## Oryctolagus cuniculus RAB6A – RAB6A, member RAS oncogene family

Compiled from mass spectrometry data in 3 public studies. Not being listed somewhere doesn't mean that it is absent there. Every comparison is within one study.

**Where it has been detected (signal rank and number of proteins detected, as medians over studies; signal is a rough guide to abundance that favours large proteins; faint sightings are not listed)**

  heart left ventricle; no. 1000 of 4300 (1 study)

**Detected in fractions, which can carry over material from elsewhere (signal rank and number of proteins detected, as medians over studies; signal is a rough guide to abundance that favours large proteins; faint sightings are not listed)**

  brain, extracellular vesicles; no. 300 of 1600 (1 study)

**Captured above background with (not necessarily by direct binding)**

  Oxa1 presequence-DHFR pull-down vs DHFR alone [anti-DHFR immunoprecipitates from rabbit reticulocyte lysate containing in vitro synthesized DHFR]: quantified only in Oxa1-DHFR (n=3)
  Su9 presequence-DHFR pull-down vs DHFR alone [anti-DHFR immunoprecipitates from rabbit reticulocyte lysate containing in vitro synthesized DHFR]: quantified only in Su9-DHFR (n=3)